## NUP35 – Nuclear pore complex protein NUP35 in Arabidopsis thaliana

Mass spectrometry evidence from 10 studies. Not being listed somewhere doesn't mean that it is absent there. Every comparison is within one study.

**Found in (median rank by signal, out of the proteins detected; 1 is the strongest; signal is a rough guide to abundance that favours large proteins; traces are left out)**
whole plant	no. 2600 of 10000 (1 study)
seedling	no. 2300 of 5400 (4 studies, 1600 to 3400)
cultured cells	no. 2900 of 4700 (2 studies, 1800 to 4000)
seed	no. 4900 of 7800 (1 study)

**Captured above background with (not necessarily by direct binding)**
streptavidin pull-downs of biotinylated proteins from 4-day-old Arabidopsis thaliana seedlings; PNET1-TurboID pull-down vs wild type: quantified only in PNET1-TurboID (n=2)

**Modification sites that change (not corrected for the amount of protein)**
S15 phosphorylation (O04326): Arabidopsis thaliana suspension cell cultures; phosphate vs phosphate-starved: quantified only in phosphate (n=4)